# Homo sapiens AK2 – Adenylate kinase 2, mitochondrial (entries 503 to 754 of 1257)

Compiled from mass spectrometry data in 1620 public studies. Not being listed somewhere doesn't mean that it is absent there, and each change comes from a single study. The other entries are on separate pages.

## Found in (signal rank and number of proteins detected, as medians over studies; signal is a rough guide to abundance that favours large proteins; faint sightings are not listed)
- HGEK-16 gingival keratinocytes (Homo sapiens with Aggregatibacter aphrophilus with Aggregatibacter actinomycetemcomitans) — rank 520 of 3300 (1 study)
- B-ALL cells — rank 380 of 1800 (1 study)
- Hs 766T cells — rank 440 of 2400 (2 studies, 330 to 560)
- A549 cells (Homo sapiens with Human adenovirus C serotype 5) — rank 680 of 5600 (1 study)
- colon — rank 600 of 4300 (9 studies, middle half 440 to 660)
- gastric tumor tissue immune cells — rank 370 of 1600 (1 study)
- medulloblastoma — rank 790 of 7700 (2 studies, 660 to 930)
- HGEK-16 gingival keratinocytes (Homo sapiens with Aggregatibacter aphrophilus) — rank 520 of 3300 (1 study)
- C-28/I2 cells — rank 560 of 3800 (1 study)
- subcutaneous adipose tissue — rank 510 of 3100 (4 studies, 290 to 680)
- gastric tumor tissue — rank 350 of 1500 (1 study)
- SK-N-SH cells (Homo sapiens with Japanese encephalitis virus) — rank 520 of 3200 (1 study)
- SK-N-SH cells (Homo sapiens with West Nile virus) — rank 520 of 3200 (1 study)
- type 2 skeletal muscle fibers — rank 400 of 1900 (1 study)
- A549 cells — rank 720 of 6100 (32 studies, middle half 450 to 880)
- NT2 cells — rank 720 of 6100 (2 studies, 330 to 1100)
- type 1 skeletal muscle fibers — rank 400 of 1900 (1 study)
- ChiPS4 cells — rank 580 of 3900 (1 study)
- meningioma — rank 340 of 1300 (2 studies, 290 to 390)
- cerebral organoids — rank 690 of 5400 (9 studies, middle half 620 to 850)
- astrocytes — rank 590 of 4000 (3 studies, 510 to 870)
- liver sinusoidal endothelial cells — rank 780 of 6800 (1 study)
- B cells — rank 510 of 2900 (3 studies, 180 to 770)
- NB1 cells — rank 860 of 8300 (2 studies, 490 to 1200)
- teratoma — rank 550 of 3400 (1 study)
- skeletal muscle myotubes — rank 550 of 3400 (2 studies, 520 to 590)
- anterior lens capsule — rank 700 of 5500 (1 study)
- blastocyst — rank 720 of 5800 (1 study)
- BPH1 cells — rank 380 of 1600 (1 study)
- DKFZ-BT40 cells — rank 720 of 5600 (1 study)
- JSQ-3 cells — rank 550 of 3300 (1 study)
- cardiac microtissue — rank 550 of 3300 (1 study)
- CHLA-266 cells — rank 500 of 2700 (1 study)
- bronchial epithelial cells (Homo sapiens with Severe acute respiratory syndrome-related coronavirus) — rank 710 of 5400 (1 study)
- glioblastoma stem cells — rank 520 of 2900 (2 studies, 470 to 570)
- intermediate monocytes — rank 620 of 4100 (1 study)
- differentiated neurons — rank 550 of 3200 (1 study)
- SK-N-BE(2) cells (Homo sapiens with Human alphaherpesvirus 3) — rank 720 of 5600 (1 study)
- LNCaP AI cells — rank 790 of 6700 (1 study)
- myospheres — rank 480 of 2500 (1 study)
- MCF7 cells — rank 620 of 4000 (37 studies, middle half 500 to 800)
- neurons — rank 740 of 5800 (1 study)
- alveolar type 2 epithelial cells — rank 500 of 2600 (1 study)
- RPTEC/TERT1 cells — rank 570 of 3300 (2 studies, 540 to 600)
- bronchial epithelial cells (Homo sapiens with Severe acute respiratory syndrome coronavirus 2) — rank 720 of 5400 (1 study)
- coronary artery — rank 290 of 880 (1 study)
- lung alveoli — rank 410 of 1700 (1 study)
- ARPE-19 cells — rank 800 of 6600 (2 studies, 710 to 890)
- proximal colon — rank 390 of 1600 (1 study)
- mature monocyte-derived dendritic cells (Homo sapiens with human herpesvirus 1) — rank 610 of 3800 (1 study)
- mature monocyte-derived dendritic cells — rank 610 of 3800 (1 study)
- Patu-T cells — rank 520 of 2800 (1 study)
- MFM223 and MDA-MB-231 cells — rank 830 of 6900 (1 study)
- luminal progenitor cells — rank 770 of 5800 (1 study)
- HGEK-16 gingival keratinocytes (Homo sapiens with Aggregatibacter actinomycetemcomitans) — rank 580 of 3300 (1 study)
- induced pluripotent stem cells — rank 840 of 7000 (20 studies, middle half 570 to 1000)
- induced neurons — rank 780 of 5900 (5 studies, 520 to 1600)
- TT cells — rank 910 of 8100 (1 study)
- SKOV3-IP1 cells — rank 810 of 6300 (1 study)
- mature monocyte-derived dendritic cells (Homo sapiens with human herpesvirus 2) — rank 630 of 3800 (1 study)
- iPSC-derived endothelial cells — rank 840 of 6700 (1 study)
- iPSC-derived myoblasts — rank 770 of 5700 (1 study)
- ascending colon — rank 490 of 2300 (1 study)
- HGEK-16 gingival keratinocytes — rank 570 of 3100 (1 study)
- distal colon — rank 410 of 1600 (1 study)
- ERα-CALUX cells — rank 700 of 4700 (1 study)
- esophageal epithelium — rank 510 of 2500 (1 study)
- N/TERT keratinocytes — rank 700 of 4700 (1 study)
- SGBS preadipocytes — rank 520 of 2600 (1 study)
- maternal-fetal contact region — rank 360 of 1200 (1 study)
- HPB-ALL cells — rank 590 of 3200 (1 study)
- skull — rank 670 of 4200 (2 studies, 430 to 910)
- fibroblasts (Homo sapiens with human cytomegalovirus) — rank 840 of 6600 (1 study)
- pelvis bone marrow — rank 760 of 5500 (1 study)
- tumor interstitial fluid — rank 490 of 2200 (1 study)
- thrombus — rank 430 of 1800 (2 studies, 410 to 450)
- synovial fibroblasts — rank 660 of 4100 (2 studies, 520 to 800)
- soleus muscle — rank 710 of 4700 (2 studies, 620 to 790)
- SW48 cells — rank 600 of 3400 (1 study)
- bone marrow mesenchymal stem cells — rank 660 of 4000 (3 studies, 420 to 960)
- HFFF-TERT fibroblasts (Homo sapiens with Human betaherpesvirus 5) — rank 870 of 7000 (2 studies, 780 to 960)
- LN-229 cells — rank 560 of 2900 (1 study)
- valve interstitial cells — rank 910 of 7600 (1 study)
- NUGC cells — rank 500 of 2200 (1 study)
- testis — rank 650 of 3900 (2 studies, 460 to 850)
- breast — rank 500 of 2300 (6 studies, 390 to 870)
- medulloblastoma tumor — rank 960 of 8300 (1 study)
- articular chondrocytes — rank 900 of 7200 (1 study)
- A549-hACE2 cells — rank 870 of 6700 (1 study)
- aortic smooth muscle cells — rank 770 of 5300 (1 study)
- bone marrow stromal stem cells — rank 650 of 3700 (1 study)
- NCI-H1568 cells — rank 900 of 7200 (1 study)
- hTERT RPE-1 cells — rank 900 of 7100 (3 studies, 900 to 1100)
- carotid artery — rank 500 of 2200 (1 study)
- OE33 cells — rank 720 of 4600 (2 studies, 540 to 910)
- blood platelets — rank 540 of 2600 (4 studies, 350 to 590)
- glioma stem cells — rank 900 of 7000 (3 studies, 620 to 940)
- OE19 cells — rank 610 of 3200 (1 study)
- HPAC cells — rank 530 of 2400 (3 studies, 480 to 780)
- hepatic stellate cells — rank 870 of 6400 (1 study)
- KM12 cells — rank 810 of 5500 (2 studies, 780 to 830)
- organotypic epidermis — rank 890 of 6700 (1 study)
- metastatic tumor — rank 500 of 2100 (1 study)
- 1411H cells — rank 500 of 2100 (1 study)
- intestine — rank 530 of 2400 (2 studies, 250 to 810)
- MO3.13 cells — rank 470 of 1800 (4 studies, 410 to 620)
- U251 cells — rank 810 of 5400 (3 studies, 670 to 890)
- mesenchymal stem cells — rank 760 of 4800 (4 studies, 620 to 1300)
- macrophages — rank 660 of 3600 (2 studies, 340 to 970)
- dermis — rank 550 of 2500 (2 studies, 430 to 660)
- urothelial tumor cells — rank 670 of 3700 (1 study)
- SK-MEL-147 cells — rank 980 of 8000 (1 study)
- NCI-H1650 cells — rank 640 of 3300 (1 study)
- neural progenitor cells — rank 700 of 4000 (6 studies, 130 to 1000)
- UM-UC-3 cells — rank 710 of 4100 (2 studies, 630 to 800)
- skeletal muscle — rank 510 of 2100 (17 studies, middle half 390 to 640)
- cultured adipocytes — rank 860 of 6000 (1 study)
- osteoblasts — rank 940 of 7100 (1 study)
- outer foreskin — rank 280 of 600 (1 study)
- A549 cells (Homo sapiens with Severe acute respiratory syndrome coronavirus 2) — rank 720 of 4100 (4 studies, 590 to 800)
- fibroblasts — rank 860 of 5700 (6 studies, 440 to 2300)
- air-liquid interface bronchial epithelial cultures (Homo sapiens with Rhinovirus C) — rank 500 of 1900 (1 study)
- iPSC-derived retinal pigment epithelium — rank 980 of 7600 (1 study)
- diffuse intrinsic pontine glioma cells — rank 580 of 2600 (1 study)
- oocytes — rank 500 of 1900 (1 study)
- SU-DIPGXIII cells — rank 580 of 2600 (1 study)
- dermal interstitial fluid — rank 410 of 1300 (1 study)
- brain microvascular endothelial cells — rank 800 of 4900 (5 studies, 640 to 880)
- myotubes — rank 570 of 2500 (3 studies, 390 to 920)
- mitral valve — rank 620 of 3000 (1 study)
- inner foreskin — rank 280 of 580 (1 study)
- circulating osteoprogenitor cells — rank 620 of 2900 (1 study)
- HFFF2 cells (Homo sapiens with Human betaherpesvirus 5) — rank 950 of 6800 (1 study)
- brainstem organoids — rank 640 of 3000 (1 study)
- A549-hACE2 cells (Homo sapiens with Severe acute respiratory syndrome coronavirus 2) — rank 950 of 6700 (1 study)
- Jurkat cells — rank 820 of 5000 (20 studies, middle half 650 to 1000)
- WM-266-4 cells — rank 580 of 2500 (1 study)
- NCM460 cells — rank 430 of 1300 (1 study)
- mesangial cells — rank 960 of 6800 (1 study)
- WPMY-1 cells — rank 650 of 3100 (1 study)
- thyroid — rank 520 of 1900 (3 studies, 260 to 600)
- HFFF2 cells — rank 960 of 6700 (1 study)
- saliva — rank 350 of 900 (5 studies, 220 to 620)
- ECRF24 cells — rank 680 of 3300 (1 study)
- skull bone marrow — rank 780 of 4300 (1 study)
- HFFF-TERT fibroblasts — rank 990 of 6900 (2 studies, 930 to 1000)
- nasal secretions — rank 440 of 1400 (1 study)
- head and neck squamous cell carcinoma tumor — rank 1100 of 9200 (1 study)
- urinary bladder — rank 670 of 3100 (2 studies, 560 to 770)
- skin — rank 680 of 3200 (12 studies, middle half 540 to 780)
- P12-ICHIKAWA cells — rank 700 of 3300 (1 study)
- HFFF-TERT fibroblasts (Homo sapiens with Vaccinia virus) — rank 1000 of 6900 (2 studies, 920 to 1100)
- iPSC-derived cardiac cells — rank 1000 of 6800 (1 study)
- 3D intestinal model — rank 400 of 1100 (1 study)
- trophectoderm-like cells — rank 1100 of 8600 (1 study)
- BxPC-3 cells — rank 700 of 3300 (3 studies, 530 to 710)
- left atrial appendage — rank 570 of 2200 (1 study)
- iPSC-derived neuronal cells — rank 1100 of 7600 (1 study)
- colon submucosa/wall — rank 680 of 3000 (1 study)
- iPSC-derived astrocytes (Homo sapiens with JC polyomavirus) — rank 1100 of 7600 (1 study)
- MDA-MB-231 cells — rank 800 of 4100 (39 studies, middle half 580 to 980)
- RT-112 cells — rank 630 of 2600 (2 studies, 480 to 780)
- HCC38 cells — rank 390 of 960 (1 study)
- HD-MB03 cells — rank 820 of 4300 (2 studies, 560 to 1100)
- small airway — rank 640 of 2600 (1 study)
- pancreatic stellate cells — rank 640 of 2600 (2 studies, 640 to 650)
- lymph node — rank 560 of 2000 (1 study)
- HK-2 cells (Homo sapiens with Severe acute respiratory syndrome coronavirus 2) — rank 830 of 4300 (1 study)
- HCCLM3 cells — rank 960 of 5800 (1 study)
- GSC456 glioblastoma stem cells — rank 1100 of 7000 (1 study)
- ALL-SIL cells — rank 730 of 3300 (1 study)
- A673 cells — rank 970 of 5900 (2 studies, 690 to 1300)
- pluripotent stem cell-derived neurons — rank 810 of 4100 (1 study)
- high-grade glioma — rank 750 of 3500 (2 studies, 560 to 930)
- leukocytes — rank 380 of 880 (1 study)
- retina — rank 820 of 4100 (2 studies, 520 to 1100)
- olfactory mucosa — rank 740 of 3300 (1 study)
- LN-18 cells — rank 620 of 2300 (1 study)
- NP/inner annulus fibrosus — rank 410 of 990 (1 study)
- lung airway cells — rank 500 of 1500 (1 study)
- nasal mucosa — rank 820 of 4000 (1 study)
- RERF-LC-KJ cells — rank 740 of 3300 (1 study)
- glioblastoma cells — rank 780 of 3600 (7 studies, 220 to 2400)
- epidermis of skin equivalent — rank 790 of 3700 (1 study)
- iris — rank 690 of 2800 (1 study)
- pancreatic β-like cell spheroids — rank 640 of 2400 (1 study)
- skeletal muscle fibers — rank 610 of 2200 (7 studies, 160 to 930)
- oral squamous cell carcinoma tissue — rank 540 of 1700 (1 study)
- lentoid bodies — rank 1200 of 8700 (1 study)
- epithelial cells — rank 700 of 2900 (1 study)
- podocytes — rank 680 of 2700 (2 studies, 540 to 820)
- ACHN cells — rank 770 of 3400 (1 study)
- duodenum — rank 510 of 1500 (1 study)
- BeWo b30 cells — rank 840 of 4000 (1 study)
- SCC13 cells — rank 870 of 4400 (1 study)
- SW1710 cells — rank 660 of 2500 (1 study)
- prostate tumor xenograft — rank 510 of 1500 (1 study)
- Capan-2 cells — rank 650 of 2400 (3 studies, 550 to 660)
- muscle-tendon tissue — rank 730 of 3000 (1 study)
- OSU-CLL cells — rank 390 of 840 (1 study)
- visceral adipose tissue — rank 630 of 2300 (3 studies, 340 to 710)
- testicular peritubular cells — rank 680 of 2600 (2 studies, 500 to 850)
- brain organoids (Homo sapiens with Oropouche virus) — rank 980 of 5200 (1 study)
- A-498 cells — rank 990 of 5300 (2 studies, 930 to 1000)
- stratum corneum — rank 800 of 3500 (1 study)
- PNT1A cells — rank 990 of 5300 (1 study)
- iPSC-derived cardiomyocyte differentiation culture — rank 900 of 4400 (1 study)
- tonsil — rank 820 of 3600 (2 studies, 610 to 1000)
- NCI-H1975 cells — rank 1000 of 5500 (2 studies, 830 to 1200)
- endothelial cells — rank 700 of 2700 (2 studies, 270 to 1100)
- pancreatic tumor epithelium — rank 770 of 3200 (1 study)
- drain fluid — rank 530 of 1500 (1 study)
- SW1463 cells — rank 1300 of 8600 (1 study)
- umbilical vein endothelial cells — rank 880 of 4100 (6 studies, 340 to 1300)
- SW1990 cells — rank 1200 of 7000 (1 study)
- Hs68 cells — rank 470 of 1200 (1 study)
- anus — rank 700 of 2600 (1 study)
- HPNE cells — rank 980 of 4900 (1 study)
- intracellular in epithelial cells (Pseudomonas aeruginosa with Homo sapiens) — rank 910 of 4200 (1 study)
- MCF7-TR cells — rank 500 of 1300 (1 study)
- 786-O cells — rank 610 of 1900 (2 studies, 450 to 770)
- skin fibroblasts — rank 900 of 4100 (7 studies, 480 to 2300)
- exocrine pancreas parenchyma — rank 700 of 2500 (1 study)
- BJ-5ta cells — rank 1100 of 6400 (1 study)
- Huh-7 Lunet cells — rank 740 of 2700 (1 study)
- vertebra bone marrow — rank 1100 of 5400 (1 study)
- coronary artery smooth muscle cells — rank 870 of 3600 (2 studies, 690 to 1000)
- fibroblastic foci — rank 650 of 2000 (2 studies, 600 to 700)
- H1688 cells — rank 680 of 2200 (1 study)
- neuroepithelial stem cells — rank 850 of 3200 (1 study)
- gastric tumor stroma — rank 590 of 1500 (1 study)
- PC-3 and PC-3M cells — rank 770 of 2600 (1 study)
- glioblastoma tumor — rank 850 of 3100 (1 study)
- MKN cells — rank 720 of 2200 (1 study)
- sputum — rank 640 of 1800 (2 studies, 580 to 700)
- urothelial tumoroids — rank 940 of 3800 (1 study)
- thoracic aorta — rank 1300 of 6800 (1 study)
- THP-1 macrophages (Homo sapiens with Vaccinia virus) — rank 1300 of 7200 (1 study)
- H1944 cells — rank 800 of 2700 (1 study)
- cartilage chondrocytes — rank 860 of 3100 (1 study)
- Hs 578T cells — rank 1200 of 5800 (1 study)
- Ishikawa cells — rank 1100 of 5400 (2 studies, 1100 to 1200)
- substantia nigra — rank 1100 of 4800 (3 studies, 880 to 2000)
- Huh7 cells (Homo sapiens with MERS coronavirus) — rank 1300 of 6900 (1 study)
- T-ALL cells — rank 1100 of 4800 (2 studies, 670 to 1500)
- HFF-1 cells (Homo sapiens with Human betaherpesvirus 5) — rank 1100 of 5100 (1 study)
- bone marrow stromal cells — rank 840 of 2800 (2 studies, 750 to 920)
- aortic valve — rank 980 of 3800 (1 study)
- fibroblasts (Homo sapiens with Murine respirovirus) — rank 1400 of 7300 (1 study)
- Caki-2 cells — rank 920 of 3300 (1 study)
- prostate tumor orthograft (Homo sapiens with Mus musculus) — rank 870 of 3000 (1 study)
- amnion — rank 740 of 2100 (1 study)